**Tc00.1047053511517.60 formate--tetrahydrofolate ligase in Trypanosoma cruzi**

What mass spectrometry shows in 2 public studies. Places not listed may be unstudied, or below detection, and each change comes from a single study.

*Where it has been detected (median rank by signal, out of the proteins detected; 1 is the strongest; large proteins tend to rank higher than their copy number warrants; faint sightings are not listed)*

* epimastigotes [#1800 of 7500 (1 study)]
* amastigotes [#1900 of 4700 (1 study)]
* trypomastigotes [#2100 of 3400 (1 study)]

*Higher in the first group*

* Trypanosoma cruzi Sylvio X10 cell culture-derived trypomastigotes from infected H9-C2 cardiomyocyte cultures vs Trypanosoma cruzi Sylvio X10 epimastigotes from axenic culture; cell-derived trypomastigotes vs epimastigotes: 1.3x (n=4)

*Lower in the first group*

* Trypanosoma cruzi Sylvio X10 amastigotes purified from infected H9-C2 cardiomyocyte cultures vs Trypanosoma cruzi Sylvio X10 epimastigotes from axenic culture; amastigotes vs epimastigotes: 2x (n=4)